Title: PDPR Pyruvate dehydrogenase phosphatase regulatory subunit in Chlorocebus sabaeus

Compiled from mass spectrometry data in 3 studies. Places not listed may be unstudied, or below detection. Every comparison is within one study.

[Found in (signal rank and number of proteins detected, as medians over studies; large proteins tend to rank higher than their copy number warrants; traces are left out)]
• COS-7 cells; rank 2200 of 7900 (1 study)
• Vero E6 cells (Chlorocebus sabaeus with Severe acute respiratory syndrome coronavirus 2); rank 2300 of 5300 (2 studies, 1900 to 2600)
• Vero E6 cells; rank 2500 of 6100 (1 study)